Lipids of glands isolated from mouse gastric corpus, positive-mode LC-MS

Gastric glands were released from mouse corpus tissue with EDTA in a sucrose and sorbitol buffer, pelleted and flash-frozen for untargeted lipidomics. Corpus glands contain acid-secreting parietal cells and pepsinogen-secreting chief cells. Positive-mode electrospray favours choline-containing lipids.

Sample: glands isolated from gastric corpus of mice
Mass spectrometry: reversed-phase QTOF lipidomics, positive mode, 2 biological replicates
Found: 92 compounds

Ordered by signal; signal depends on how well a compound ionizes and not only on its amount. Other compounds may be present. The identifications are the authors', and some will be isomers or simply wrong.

Rank,Molecule
1,PC P-34:2 or PC O-34:3
2,PC 36:3
3,SM 34:1;O2
4,PC P-36:4 or PC O-36:5
5,PC P-34:1 or PC O-34:2
6,PC 36:2
7,PE P-36:4 or PE O-36:5
8,PC 38:6
9,PC 38:5
10,PC 36:4
11,PC P-36:3 or PC O-36:4
12,PC 34:2
13,LPC 16:0
14,PC O-32:1
15,PC 32:1
16,PC 32:0
17,SM 42:2;O2
18,PC 40:6
19,PC 40:7
20,PE 38:6
21,PE O-38:5
22,PC 37:4
23,SM 38:1;O2
24,LPC P-16:0 or LPC O-16:1
25,PC 36:5
26,PC 35:2
27,SM 36:1;O2
28,PC 40:5
29,PC 30:0
30,PC O-32:0
31,PC O-38:5
32,PC 34:3
33,SM 34:2;O2
34,Cholesterol
35,PC 40:8
36,LPC O-16:0
37,PC 33:1
38,SM 34:0
39,PC 33:2
40,PC 32:2
41,SM 39:1;O2
42,SM 36:2;O2
43,SM 40:2;O2
44,LPC 18:2
45,SM 38:2;O2
46,PC 35:3
47,TG 54:6
48,PC 37:3
49,PC 37:2
50,PC 31:0
51,SM 36:0;O2
52,PC 35:4
53,LPC 20:0
54,PC 34:4
55,TG 60:2
56,TG 52:5
57,PC O-40:6 or PC P-40:5
58,SM 33:1;O2
59,TG 58:1
60,PC 42:6
61,Cer 42:2;O2
62,TG 56:1
63,SM 41:2;O2
64,LPC 20:1
65,SM 32:1;O2
66,PC 38:7
67,TG 46:0
68,PC O-40:7
69,TG 52:6
70,TG 56:7
71,TG 56:8
72,LPC 16:1
73,PC 42:5
74,LPC 20:4
75,PC 30:1
76,TG 56:4
77,Cer 42:1;O2
78,TG 56:6
79,PC 37:6
80,PC 36:6
81,PC 28:0
82,LPC 22:4
83,LPC 15:0
84,TG 46:3
85,LPC 22:6
86,LPC 14:0
87,LPC 20:3
88,LacCer 18:1;O2/16:0
89,SM 32:2;O2
90,LPC 18:3
91,LPC P-18:0 or LPC O-18:1
92,LPC 17:1

Ether-linked and diacyl phosphatidylcholines lead the list, together with sphingomyelin SM 34:1;O2. LPC 16:0 is the most prominent lysophospholipid.